# Drosophila melanogaster NdufAF3, NADH dehydrogenase [ubiquinone] 1 alpha subcomplex assembly factor 3 [Q9W1H9]

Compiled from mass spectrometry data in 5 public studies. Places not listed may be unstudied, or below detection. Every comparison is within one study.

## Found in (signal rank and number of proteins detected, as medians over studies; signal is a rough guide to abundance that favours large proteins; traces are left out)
• flight muscle [no. 1400 of 2200 (1 study)]
• head [no. 3000 of 6200 (2 studies, 2600 to 3400)]
• testis [no. 3000 of 5700 (1 study)]

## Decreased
• indirect flight muscles of adult Drosophila melanogaster; salm knockdown vs wild type: 2.3× (n=2)

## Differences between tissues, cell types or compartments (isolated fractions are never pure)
• Drosophila melanogaster; jump muscle vs flight muscle: 8.3× lower (n=2)